== lact-9 Beta-LACTamase domain containing, Caenorhabditis elegans ==

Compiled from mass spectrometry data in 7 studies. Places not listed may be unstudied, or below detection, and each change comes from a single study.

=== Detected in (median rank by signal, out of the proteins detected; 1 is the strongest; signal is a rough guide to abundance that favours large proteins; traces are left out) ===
young adult: rank 2300 of 4900 (1 study)
whole organism: rank 2600 of 5100 (3 studies, 2500 to 3500)
whole animal: rank 3700 of 6000 (1 study)

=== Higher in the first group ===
whole adult Caenorhabditis elegans worms fed E. coli HT115 | adult day 12 vs adult day 2, both control RNAi | 1.6× (n=5)

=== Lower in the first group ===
whole adult C. elegans worms | day 15 vs day 1 of adulthood, wild type | 1.8× (n=4)